== Salmo salar LOC106600852 – Collagen alpha-1(I) chain-like ==

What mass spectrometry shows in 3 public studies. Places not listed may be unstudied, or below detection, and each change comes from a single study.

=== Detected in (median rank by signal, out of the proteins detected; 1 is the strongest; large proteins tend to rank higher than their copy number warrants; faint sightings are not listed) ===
- foodcrust  #32 of 190 (1 study)
- telencephalon  #480 of 9700 (1 study)
- pituitary gland  #520 of 9400 (1 study)
- blood plasma  #240 of 370 (1 study)
- cerebellum  #2000 of 9300 (1 study)
- optic tectum  #3700 of 9400 (1 study)
- medulla oblongata  #5200 of 9100 (1 study)